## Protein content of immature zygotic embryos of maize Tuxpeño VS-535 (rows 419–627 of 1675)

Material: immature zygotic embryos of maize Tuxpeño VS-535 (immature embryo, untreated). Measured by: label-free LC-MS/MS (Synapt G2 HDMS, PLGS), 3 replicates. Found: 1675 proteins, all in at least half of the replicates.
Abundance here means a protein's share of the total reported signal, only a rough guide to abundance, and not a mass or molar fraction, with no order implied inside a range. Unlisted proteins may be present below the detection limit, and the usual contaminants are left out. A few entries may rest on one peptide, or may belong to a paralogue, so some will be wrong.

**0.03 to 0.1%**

| id | protein id | name |
| --- | --- | --- |
| ACT1_5 | A0A3L6DU51 | Actin-1 |
| ADK2_2 | A0A3L6EHU9 | Adenosine kinase 2 |
| ALA2_3 | A0A317YIT9 | Alanine aminotransferase 2 |
| At3g47520_0 | A0A317YJN8 | Malate dehydrogenase |
| At3g47520_1 | A0A3L6EZD8 | Malate dehydrogenase |
| B4FY90 | B4FY90 | Triosephosphate isomerase, cytosolic |
| B4G177 | B4G177 | Transket_pyr domain-containing protein |
| B6SH83 | B6SH83 | RuBisCO large subunit-binding protein subunit beta |
| B6SHX9 | B6SHX9 | Histone H2A |
| B6SLL8 | B6SLL8 | Malate dehydrogenase |
| B6SMV7 | B6SMV7 | Triosephosphate isomerase_ cytosolic |
| B6SYV0 | B6SYV0 | Histone H3 |
| B6SZ05 | B6SZ05 | Histone H2A |
| B6SZB9 | B6SZB9 | 14-3-3-like protein |
| B6T0W1 | B6T0W1 | Histone H2B |
| B6T1G9 | B6T1G9 | Elongation factor 1-beta |
| B6T3J3 | B6T3J3 | Histone H2A |
| B6T3L6 | B6T3L6 | 60S ribosomal protein L4 |
| B6T5K6 | B6T5K6 | Actin-1 |
| B6T8C2 | B6T8C2 | Histone H2A |
| B6TBX3 | B6TBX3 | GTP-binding nuclear protein |
| B6TCZ3 | B6TCZ3 | Malate dehydrogenase |
| B6TDI1 | B6TDI1 | 14-3-3-like protein |
| B6TGB2 | B6TGB2 | Elongation factor 1-gamma 3 |
| B6THN2 | B6THN2 | RuBisCO large subunit-binding protein subunit beta |
| B6TPA2 | B6TPA2 | DUF642 domain-containing protein |
| B6TYL3 | B6TYL3 | S-adenosylmethionine synthase |
| B6U1D7 | B6U1D7 | Sucrose synthase |
| B6U4A3 | B6U4A3 | Heat shock 70 kDa protein |
| B6UB80 | B6UB80 | S-adenosylmethionine synthase |
| B7ZYP6 | B7ZYP6 | pyruvate, phosphate dikinase |
| B7ZZZ2 | B7ZZZ2 | RuBisCO large subunit-binding protein subunit alpha, chloroplastic |
| BIO2_0 | A0A317YJZ7 | Biotin synthase |
| C0P6E1 | C0P6E1 | Uncharacterized protein |
| C0P778 | C0P778 | Tubulin beta chain |
| C0P9K2 | C0P9K2 | Heat shock 70 kDa protein, mitochondrial |
| C0PDB9 | C0PDB9 | Tubulin beta chain |
| C5IHC7 | C5IHC7 | Pyruvate_ phosphate dikinase |
| C5IHC9 | C5IHC9 | Pyruvate_ phosphate dikinase |
| C5IHD1 | C5IHD1 | Pyruvate_ phosphate dikinase |
| C5IHD3 | C5IHD3 | Pyruvate_ phosphate dikinase |
| C5IHD5 | C5IHD5 | Pyruvate_ phosphate dikinase |
| C5IHD6 | C5IHD6 | Pyruvate_ phosphate dikinase |
| C5IHD9 | C5IHD9 | Pyruvate_ phosphate dikinase |
| C5IHF1 | C5IHF1 | Pyruvate_ phosphate dikinase |
| C7F8N7 | C7F8N7 | Actin |
| CDC48_2 | A0A317YDV5 | Cell division cycle protein 48 |
| F8UV61 | F8UV61 | Cell division cycle protein 48 |
| GF14D_4 | A0A3L6DCW1 | 14-3-3-like protein GF14-D |
| glb-1 | B2ZCV5 | Globulin-1 |
| glbl | A0A0F6Q186 | Globulin-1 |
| GSVIVT00034021001_3 | A0A3L6DAR1 | 40S ribosomal protein SA |
| H2B1_3 | A0A3L6DAD6 | Histone H2B |
| H2B2_1 | A0A3L6DV47 | Histone H2B |
| H2B3 | A0A3L6G2I9 | Histone H2B |
| H32_10 | A0A3L6DI92 | Histone H3 |
| H4_14 | A0A3L6ETW4 | Histone H4 |
| H4_4 | A0A3L6DU77 | Histone H4 |
| HSP7M_3 | A0A3L6EHW5 | Heat shock protein_ mitochondrial |
| HSP82 | A0A3L6G9N9 | Heat shock protein 82 |
| LOC100037797 | A0A1D6PIG7 | Inositol-3-phosphate synthase isozyme 1 |
| LOC100191314 | B4F8D2 | 60S ribosomal protein L4-1 |
| LOC100191408 | B4F8Q2 | Heat shock 70 kDa protein, mitochondrial |
| LOC100192829 | B6TYG2 | Enoyl-[acyl-carrier-protein] reductase |
| LOC100193260 | B4G1P4 | GTP-binding nuclear protein |
| LOC100193663 | B4FFV3 | Malate dehydrogenase |
| LOC100193705 | A0A1D6KCZ2 | Alanine aminotransferase 2 mitochondrial |
| LOC100193743 | B4FG53 | Malate dehydrogenase |
| LOC100196928 | C0P4Q3 | Heat shock protein 90 kDa |
| LOC100216750 | B4FJK0 | Histone H2A |
| LOC100273118 | B6UG10 | 40S ribosomal protein S3a |
| LOC100273658 | A0A096SSY4 | Tubulin beta chain |
| LOC100274242 | B4FZQ6 | Histone H2B |
| LOC100274298 | B4G039 | UDP-arabinopyranose mutase 3 |
| LOC100277106 | A0A1D6L8I1 | DUF642 domain-containing protein |
| LOC100278319 | A0A1D6JNX1 | Cell division control protein 48 homolog D |
| LOC100279513 | B7ZYI1 | Transket_pyr domain-containing protein |
| LOC100281701 | B6SXW8 | RuBisCO large subunit-binding protein subunit alpha |
| LOC100282267 | B4FPG2 | Actin-1 |
| LOC100282918 | K7VGZ6 | 40S ribosomal protein SA |
| LOC100284080 | B4FRC9 | Aldolase-type TIM barrel family protein |
| LOC100285374 | A0A1D6GMN4 | Heat shock 70 kDa protein |
| LOC100382075 | C0P455 | 60S ribosomal protein L4-1 |
| LOC100382182 | C0P567 | Pyrophosphate--fructose 6-phosphate 1-phosphotransferase subunit beta |
| LOC100382806 | K7V044 | GTP-binding nuclear protein |
| LOC100382880 | A0A1D6GQ42 | Cell division cycle protein 48 |
| LOC100383576 | C0PH85 | Tubulin beta chain |
| LOC100501512 | B6T101 | Histone H2A |
| LOC100501614 | C4J4M8 | Histone H2B |
| LOC100502113 | B6TTP0 | Histone H3 |
| LOC103626054 | A0A1D6GLQ7 | Histone H4 |
| LOC103629234 | A0A1D6LHK9 | Histone H2A |
| LOC103636448 | B6SIV8 | Histone H3 |
| LOC103639303 | B4FMH5 | Histone H2A |
| LOC103639569 | K7VQA7 | Cell division control protein 48 homolog D |
| LOC103652717 | K7TQM1 | Heat shock 70 kDa protein 3 |
| LOC541919 | B7ZX31 | pyruvate decarboxylase |
| LOC542341 | C0PCV2 | 40S ribosomal protein S8 |
| Maz95 | P93633 | Actin |
| O81250 | O81250 | Globulin-1 |
| O81251 | O81251 | Globulin-1 |
| O81252 | O81252 | Globulin-1 |
| OLE18 | P21641 | Oleosin Zm-II |
| Os02g0220500_1 | A0A3L6E6H8 | Elongation factor 1-gamma 2 |
| Os07g0662500 | A0A3L6DVP0 | Elongation factor 1-beta |
| P30755 | P30755 | Histone H2B.1 |
| P40280 | P40280 | Histone H2A |
| P54348 | P54348 | Histone H2B.5 |
| P80610 | P80610 | Unknown protein from spot 128 of 2D-PAGE of etiolated coleoptile |
| pco097024a | A0A1D6KUI9 | Cell division control protein 48 homolog D |
| PDC2_1 | A0A317Y9W8 | Pyruvate decarboxylase 2 |
| pdc3 | Q8S4W8 | Pyruvate decarboxylase |
| PEPC_0 | A0A3L6F0V0 | Phosphoenolpyruvate carboxylase 1 |
| PEPC_1 | A0A3L6ELM6 | Phosphoenolpyruvate carboxylase 1 |
| PFP-BETA_1 | A0A3L6E6M0 | Pyrophosphate--fructose 6-phosphate 1-phosphotransferase subunit beta |
| Ppc1C | Q9SAZ6 | Phosphoenolpyruvate carboxylase |
| ppdk | B8YDC0 | Pyruvate_ phosphate dikinase |
| PPDK1 | E9NQE5 | Pyruvate orthophosphate dikinase 1 |
| PPDK1_1 | A0A3L6EDS2 | Pyruvate_ phosphate dikinase 1_ chloroplastic |
| Q43261 | Q43261 | Histone H2B.3 |
| Q5XPI0 | Q5XPI0 | Putative 14-3-3 protein |
| Q7SIC9 | Q7SIC9 | Transketolase, chloroplastic |
| Q84QI1 | Q84QI1 | Actin |
| Q9FPK7 | Q9FPK7 | Inositol-3-phosphate synthase |
| Q9M7E2 | Q9M7E2 | Elongation factor 1-alpha |
| Q9SBE6 | Q9SBE6 | Globulin-1 |
| Q9SBE7 | Q9SBE7 | Globulin-1 |
| Q9SBF0 | Q9SBF0 | Globulin-1 |
| Q9SBF1 | Q9SBF1 | Globulin-1 |
| Q9SBF2 | Q9SBF2 | Globulin-1 |
| Q9XGC6 | Q9XGC6 | Adenosine kinase |
| RAN2_3 | A0A3L6DP88 | GTP-binding nuclear protein |
| RPL4A_0 | A0A3L6EUQ9 | 60S ribosomal protein L4-1 |
| RPL4A_3 | A0A317YEG7 | 60S ribosomal protein L4-1 |
| RPS8 | Q08069 | Small ribosomal subunit protein eS8 |
| RPS8_0 | A0A3L6F6B3 | 40S ribosomal protein S8 |
| RUBA_0 | A0A317YBA0 | RuBisCO large subunit-binding protein subunit alpha_ chloroplastic |
| SAM1_0 | A0A3L6DMS4 | S-adenosylmethionine synthase |
| SAM1_1 | A0A3L6GEK5 | S-adenosylmethionine synthase |
| SH-1 | P04712 | Sucrose synthase 1 |
| sh1 | D2IQA1 | Sucrose synthase |
| tal_0 | A0A3L6FL29 | Transaldolase |
| tal_1 | A0A3L6DQJ9 | Transaldolase |
| TKTC_1 | A0A3L6DGL9 | Transketolase_ chloroplastic |
| tua6 | Q8VX28 | Alpha tubulin |
| TUBA2_0 | A0A3L6DBI4 | Tubulin alpha chain |
| TUBB1 | P18025 | Tubulin beta-1 chain |
| TUBB3 | Q43695 | Tubulin beta-3 chain |
| TUBB4 | Q41782 | Tubulin beta-4 chain |
| TUBB5_1 | A0A3L6FDV3 | Tubulin beta chain |
| TUBB7 | Q41784 | Tubulin beta-7 chain |
| TUBB7_3 | A0A3L6DEE4 | Tubulin beta chain |
| UGPA_0 | A0A3L6G418 | UTP--glucose-1-phosphate uridylyltransferase |
| UPTG | P80607 | Probable UDP-arabinopyranose mutase 1 |
| UPTG_0 | A0A317YCM1 | Alpha-1_4-glucan-protein synthase |
| ZEAMMB73_Zm00001d003801 | A0A1D6EBM4 | Vicilin-like seed storage protein |
| ZEAMMB73_Zm00001d004087 | A0A1D6EDC9 | Actin-7 |
| ZEAMMB73_Zm00001d008216 | A0A1D6FAY2 | Tubulin beta chain |
| ZEAMMB73_Zm00001d008437 | A0A1D6FCY6 | Protein MEI2-like 1 |
| ZEAMMB73_Zm00001d010920 | A0A1D6FUX8 | S-adenosylmethionine synthase |
| ZEAMMB73_Zm00001d012407 | A0A1D6G8L4 | Triose phosphate isomerase5 |
| ZEAMMB73_Zm00001d012556 | A0A1D6G9S6 | Tubulin beta chain |
| ZEAMMB73_Zm00001d013076 | B4F9G0 | 60S ribosomal protein L4-1 |
| ZEAMMB73_Zm00001d013612 | A0A1D6GKZ8 | Tubulin beta chain |
| ZEAMMB73_Zm00001d013842 | A0A1D6GMN6 | Heat shock 70 kDa protein |
| ZEAMMB73_Zm00001d014030 | A0A1D6GPH0 | Malate dehydrogenase |
| ZEAMMB73_Zm00001d014124 | A0A1D6GQ45 | Cell division cycle protein 48 |
| ZEAMMB73_Zm00001d017271 | B4FFH8 | Adenosine kinase 2 |
| ZEAMMB73_Zm00001d017434 | A0A1Q1A8W7 | 14-3-3-like protein GF14 nu |
| ZEAMMB73_Zm00001d018957 | A0A1D6HTM2 | 60S ribosomal protein L4-1 |
| ZEAMMB73_Zm00001d019926 | A0A1D6I134 | Enoyl-[acyl-carrier-protein] reductase |
| ZEAMMB73_Zm00001d021885 | A0A1D6IHH8 | Triose phosphate isomerase1 |
| ZEAMMB73_Zm00001d022469 | A0A1D6IN33 | Putative histone-arginine methyltransferase 1.4 |
| ZEAMMB73_Zm00001d022513 | B6SLK4 | Elongation factor 1-beta |
| ZEAMMB73_Zm00001d027527 | A0A1D6JMV2 | 40S ribosomal protein SA |
| ZEAMMB73_Zm00001d027707 | A0A1D6JNX2 | Cell division control protein 48 homolog D |
| ZEAMMB73_Zm00001d032859 | A0A1D6KUJ0 | Cell division control protein 48 homolog D |
| ZEAMMB73_Zm00001d033174 | B4FQX1 | Golgi associated protein-like protein |
| ZEAMMB73_Zm00001d033357 | A0A1D6KXY2 | 14-3-3-like protein GF14 nu |
| ZEAMMB73_Zm00001d033480 | A0A1D6KZ65 | 5-methyltetrahydropteroyltriglutamate--homocysteine methyltransferase |
| ZEAMMB73_Zm00001d034547 | A0A1D6L8I2 | DUF642 domain-containing protein |
| ZEAMMB73_Zm00001d036959 | A0A1D6LSP2 | Elongation factor gamma1 |
| ZEAMMB73_Zm00001d037882 | A0A1D6M1J8 | Elongation factor 1-alpha 2 |
| ZEAMMB73_Zm00001d038163 | A0A1D6M427 | Pyruvate orthophosphate dikinase1 |
| ZEAMMB73_Zm00001d039042 | A0A1D6MD05 | 14-3-3-like protein GF14 nu |
| ZEAMMB73_Zm00001d039089 | A0A1D6MDI3 | Malate dehydrogenase |
| ZEAMMB73_Zm00001d039090 | A0A1D6MDI4 | GTP-binding nuclear protein |
| ZEAMMB73_Zm00001d039091 | A0A1D6MDI8 | GTP-binding nuclear protein |
| ZEAMMB73_Zm00001d040509 | A0A1D6MR52 | Tubulin beta chain |
| ZEAMMB73_Zm00001d044054 | A0A1D6NHH6 | GTP-binding nuclear protein |
| ZEAMMB73_Zm00001d044754 | A0A1D6NR89 | Pyrophosphate--fructose 6-phosphate 1-phosphotransferase subunit beta 2 |
| ZEAMMB73_Zm00001d045042 | A0A1D6NT59 | Sucrose synthase |
| ZEAMMB73_Zm00001d045451 | A0A1D6NVZ7 | Transketolase 1 |
| ZEAMMB73_Zm00001d048065 | K7VKH1 | Tubulin alpha chain |
| ZEAMMB73_Zm00001d048158 | A0A1D6PI62 | 40S ribosomal protein S3a |
| ZEAMMB73_Zm00001d048409 | A0A1D6PJZ1 | Cell division control protein 48 homolog D |
| ZEAMMB73_Zm00001d048491 | A0A1D6PKZ8 | Histone H2B |
| ZEAMMB73_Zm00001d049239 | A0A1D6PTE3 | Adenosylhomocysteinase |
| ZEAMMB73_Zm00001d053453 | A0A1D6QPS9 | Phosphoenolpyruvate carboxylase isoform 1 |
| ZEAMMB73_Zm00001d053630 | B4FE90 | 40S ribosomal protein S8 |
| ZEAMMB73_Zm00001d054089 | K7UGR2 | Putative TCP-1/cpn60 chaperonin family protein isoform 1 |
| Zm00014a_006084 | A0A3L6FK55 | VAMP-like protein YKT61 |
| Zm00014a_011218 | A0A3L6DB95 | Sucrose synthase |
| Zm00014a_013980 | A0A3L6EV59 | Malate dehydrogenase |
| Zm00014a_015155 | A0A3L6DT24 | Triosephosphate isomerase_ cytosolic |
| Zm00014a_016164 | A0A317YDB5 | Inositol-3-phosphate synthase |
| Zm00014a_017998 | A0A3L6DBM4 | 40S ribosomal protein S3a |
| Zm00014a_022321 | A0A3L6DWW3 | Stress-related protein |
| Zm00014a_024934 | A0A3L6EVD2 | Alpha-1_4-glucan-protein synthase |